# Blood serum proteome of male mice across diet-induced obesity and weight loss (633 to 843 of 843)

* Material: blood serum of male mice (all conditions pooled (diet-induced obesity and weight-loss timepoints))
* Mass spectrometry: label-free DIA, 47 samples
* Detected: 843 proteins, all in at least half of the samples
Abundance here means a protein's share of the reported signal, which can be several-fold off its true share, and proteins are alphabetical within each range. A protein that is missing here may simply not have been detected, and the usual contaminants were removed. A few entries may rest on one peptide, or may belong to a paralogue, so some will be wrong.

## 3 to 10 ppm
* ATP-citrate synthase (Acly)
* Low molecular weight phosphotyrosine protein phosphatase (Acp1)
* Adhesion G protein-coupled receptor L4 (Adgrl4)
* Alcohol dehydrogenase class-3 (Adh5)
* Adenylosuccinate synthetase isozyme 1 (Adss1)
* 2-aminomuconic semialdehyde dehydrogenase (Aldh8a1)
* Anthrax toxin receptor 1 (Antxr1)
* Arginase-1 (Arg1)
* Actin-related protein 2/3 complex subunit 1B (Arpc1b)
* Acid ceramidase (Asah1)
* Argininosuccinate synthase (Ass1)
* Betaine--homocysteine S-methyltransferase 1 (Bhmt)
* Bleomycin hydrolase (Blmh)
* Complement C1r subcomponent-like protein (C1rl)
* Complement C1s-1 subcomponent (C1s2)
* Cullin-associated NEDD8-dissociated protein 1 (Cand1)
* Adenylyl cyclase-associated protein 1 (Cap1)
* Calcium-regulated heat stable protein 1 (Carhsp1)
* C-C motif chemokine 25 (Ccl25)
* CMRF35-like molecule 2 (Cd300e)
* CD48 antigen (Cd48)
* SLAM family member 5 (Cd84)
* Carboxylesterase 1D (Ces1d)
* Calcium-activated chloride channel regulator 3A-1 (Clca3a1)
* Cytosolic non-specific dipeptidase (Cndp2)
* Coronin-1A (Coro1a)
* Carbamoyl-phosphate synthase [ammonia], mitochondrial (Cps1)
* Cysteine-rich protein 1 (Crip1)
* Alpha-crystallin B chain (Cryab)
* Cysteine sulfinic acid decarboxylase (Csad)
* Dynactin subunit 3 (Dctn3)
* Eukaryotic initiation factor 4A-I (Eif4a1)
* Epidermal growth factor receptor kinase substrate 8-like protein 1 (Eps8l1)
* Four and a half LIM domains protein 1 (Fhl1)
* Glutamate--cysteine ligase regulatory subunit (Gclm)
* Lactoylglutathione lyase (Glo1)
* Alanine aminotransferase 1 (Gpt)
* Glutathione S-transferase theta-1 (Gstt1)
* Heat shock protein HSP 90-alpha (Hsp90aa1)
* Heat shock 70 kDa protein 13 (Hspa13)
* Heat shock protein beta-1 (Hspb1)
* Basement membrane-specific heparan sulfate proteoglycan core protein (Hspg2)
* Insulin-like growth factor-binding protein 6 (Igfbp6)
* Interleukin-6 receptor subunit beta (Il6st)
* Ubiquitin-like protein ISG15 (Isg15)
* BTB/POZ domain-containing protein KCTD12 (Kctd12)
* Vesicular integral-membrane protein VIP36 (Lman2)
* Moesin (Msn)
* Myosin-4 (Myh4)
* Myosin-9 (Myh9)
* Myosin light chain 1/3, skeletal muscle isoform (Myl1)
* Marginal zone B- and B1-cell-specific protein (Mzb1)
* Nucleosome assembly protein 1-like 1 (Nap1l1)
* Nicotinate phosphoribosyltransferase (Naprt)
* Neurofascin (Nfasc)
* Nidogen-1 (Nid1)
* Proprotein convertase subtilisin/kexin type 9 (Pcsk9)
* Placenta-expressed transcript 1 protein (Plet1)
* Podocalyxin (Podxl)
* Inorganic pyrophosphatase (Ppa1)
* Lysosomal Pro-X carboxypeptidase (Prcp)
* Proteasome subunit alpha type-2 (Psma2)
* Proteasome subunit alpha type-6 (Psma6)
* Prostaglandin E synthase 3 (Ptges3)
* Sulfhydryl oxidase 2 (Qsox2)
* Ras-related protein Rap-1b (Rap1b)
* Resistin (Retn)
* Protein S100-A4 (S100a4)
* Serine protease inhibitor A3B (Serpina3b)
* Band 3 anion transport protein (Slc4a1)
* SPARC (Sparc)
* Kunitz-type protease inhibitor 1 (Spint1)
* Sepiapterin reductase (Spr)
* Sorcin (Sri)
* Triokinase/FMN cyclase (Tkfc)
* Tropomyosin alpha-4 chain (Tpm4)
* Triggering receptor expressed on myeloid cells 2 (Trem2)
* Ubiquitin-like modifier-activating enzyme 1 (Uba1)
* Ubiquitin-conjugating enzyme E2 L3 (Ube2l3)
* Ubiquitin-conjugating enzyme E2 N (Ube2n)
* 14-3-3 protein eta (Ywhah)
* Zyxin (Zyx)

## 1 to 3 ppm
* Adhesion G-protein coupled receptor G6 (Adgrg6)
* Adenylosuccinate lyase (Adsl)
* Alpha-fetoprotein (Afp)
* Alpha-aminoadipic semialdehyde dehydrogenase (Aldh7a1)
* Polyunsaturated fatty acid lipoxygenase ALOX15 (Alox15)
* Angiopoietin-like protein 8 (Angptl8)
* Aldehyde oxidase 3 (Aox3)
* ADP-ribosylation factor 5 (Arf5)
* Actin-related protein 2/3 complex subunit 5 (Arpc5)
* Arylsulfatase G (Arsg)
* Cyclic AMP-dependent transcription factor ATF-6 beta (Atf6b)
* Bridging integrator 2 (Bin2)
* Bone morphogenetic protein 1 (Bmp1)
* Complement C1q tumor necrosis factor-related protein 3 (C1qtnf3)
* Cell adhesion molecule 1 (Cadm1)
* Calpain-1 catalytic subunit (Capn1)
* Endosialin (Cd248)
* Cell division control protein 42 homolog (Cdc42)
* Creatine kinase S-type, mitochondrial (Ckmt2)
* Clathrin heavy chain 1 (Cltc)
* Cysteine-rich protein 2 (Crip2)
* Cysteine-rich secretory protein 1 (Crisp1)
* Cystathionine gamma-lyase (Cth)
* Desmocollin-2 (Dsc2)
* Eukaryotic translation initiation factor 5A-1 (Eif5a/Eif5a2)
* Protein 4.1 (Epb41)
* Fatty acid-binding protein, heart (Fabp3)
* Fatty acid-binding protein 5 (Fabp5)
* Fibulin-2 (Fbln2)
* Fibrillin-1 (Fbn1)
* Fibrinogen-like protein 1 (Fgl1)
* 1,4-alpha-glucan-branching enzyme (Gbe1)
* Glutamate dehydrogenase 1, mitochondrial (Glud1)
* Glyoxylate reductase/hydroxypyruvate reductase (Grhpr)
* Glutathione synthetase (Gss)
* Histone H1.3 (H1-3)
* Histone H1.4 (H1-4)
* 2-hydroxyacyl-CoA lyase 1 (Hacl1)
* Hydroxyacylglutathione hydrolase, mitochondrial (Hagh)
* Hephaestin (Heph)
* High mobility group protein B1 (Hmgb1)
* Heterogeneous nuclear ribonucleoprotein K (Hnrnpk)
* 4-hydroxyphenylpyruvate dioxygenase (Hpd)
* Interferon alpha-inducible protein 27-like protein 2B (Ifi27l2b)
* Cation-independent mannose-6-phosphate receptor (Igf2r)
* Indolethylamine N-methyltransferase (Inmt)
* Insulin-like 3 (Insl3)
* Immunoglobulin superfamily containing leucine-rich repeat protein (Islr)
* Integrin beta-2 (Itgb2)
* Integrin beta-3 (Itgb3)
* Inosine triphosphate pyrophosphatase (Itpa)
* Vascular endothelial growth factor receptor 2 (Kdr)
* Ketohexokinase (Khk)
* Kallikrein 1-related peptidase b9 (Klk1b9)
* Low-density lipoprotein receptor (Ldlr)
* Galectin-3 (Lgals3)
* S-adenosylmethionine synthase isoform type-1 (Mat1a)
* Malate dehydrogenase, mitochondrial (Mdh2)
* Microfibril-associated glycoprotein 4 (Mfap4)
* Major urinary protein 1 (Mup1)
* Alpha-N-acetylgalactosaminidase (Naga)
* Neurogenic locus notch homolog protein 1 (Notch1)
* Mimecan (Ogn)
* Oncoprotein-induced transcript 3 protein (Oit3)
* Ig heavy chain V region AC38 15.3 (P06329)
* Platelet-activating factor acetylhydrolase IB subunit alpha2 (Pafah1b2)
* Papilin (Papln)
* Pyruvate carboxylase, mitochondrial (Pc)
* Poly(rC)-binding protein 3 (Pcbp3/Pcbp1/Pcbp2)
* ATP-dependent 6-phosphofructokinase, liver type (Pfkl/Pfkp)
* ATP-dependent 6-phosphofructokinase, muscle type (Pfkm)
* 14 kDa phosphohistidine phosphatase (Phpt1)
* Plectin (Plec)
* Inactive pancreatic lipase-related protein 1 (Pnliprp1)
* Proteasome subunit beta type-7 (Psmb7)
* Prothymosin alpha (Ptma)
* Parathymosin (Ptms)
* Receptor-type tyrosine-protein phosphatase mu (Ptprm)
* Peroxidasin homolog (Pxdn)
* Glycogen phosphorylase, brain form (Pygb)
* Glycogen phosphorylase, liver form (Pygl)
* Lithostathine-1 (Reg1)
* Transforming protein RhoA (Rhoa)
* SEC14-like protein 2 (Sec14l2)
* Semaphorin-4A (Sema4a)
* Sphingomyelin phosphodiesterase (Smpd1)
* Spectrin alpha chain, erythrocytic 1 (Spta1)
* Spectrin beta chain, erythrocytic (Sptb)
* Stress-induced-phosphoprotein 1 (Stip1)
* Sushi, von Willebrand factor type A, EGF and pentraxin domain-containing protein 1 (Svep1)
* Transforming growth factor beta receptor type 3 (Tgfbr3)
* Thrombospondin-2 (Thbs2)
* Talin-1 (Tln1)
* Troponin I, fast skeletal muscle (Tnni2)
* Tropomyosin alpha-1 chain (Tpm1)
* Translationally-controlled tumor protein (Tpt1)
* Thioredoxin domain-containing protein 17 (Txndc17)
* Thioredoxin domain-containing protein 5 (Txndc5)
* Ubiquitin-conjugating enzyme E2 variant 1 (Ube2v1)
* UTP--glucose-1-phosphate uridylyltransferase (Ugp2)
* Ubiquitin carboxyl-terminal hydrolase 14 (Usp14)
* Vimentin (Vim)
* WAP four-disulfide core domain protein 2 (Wfdc2)

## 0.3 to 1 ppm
* A-kinase anchor protein 12 (Akap12)
* UMP-CMP kinase (Cmpk1)
* Cytochrome b5 (Cyb5a)
* m7GpppX diphosphatase (Dcps)
* Elongation factor 1-delta (Eef1d)
* Ectonucleoside triphosphate diphosphohydrolase 5 (Entpd5)
* Coagulation factor VIII (F8)
* Ketosamine-3-kinase (Fn3krp)
* Glypican-4 (Gpc4)
* 60 kDa heat shock protein, mitochondrial (Hspd1)
* Isocitrate dehydrogenase [NADP], mitochondrial (Idh2)
* MARCKS-related protein (Marcksl1)
* Myosin-binding protein C, fast-type (Mybpc2)
* Neurogenic locus notch homolog protein 2 (Notch2)
* Odorant-binding protein 1b (Obp1b)
* Ig heavy chain V region BCL1 (P01759)
* Proliferation-associated protein 2G4 (Pa2g4)
* Serine/threonine-protein phosphatase PP1-alpha catalytic subunit (Ppp1ca/Ppp1cb/Ppp1cc)
* Proteasome subunit beta type-5 (Psmb5)
* Proteasome activator complex subunit 2 (Psme2)
* Dihydropteridine reductase (Qdpr)
* Serpin A11 (Serpina11)
* Serine hydroxymethyltransferase, cytosolic (Shmt1)

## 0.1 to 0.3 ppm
* Hypoxanthine-guanine phosphoribosyltransferase (Hprt1)
* Multiple coagulation factor deficiency protein 2 homolog (Mcfd2)
* Thyrotropin-releasing hormone-degrading ectoenzyme (Trhde)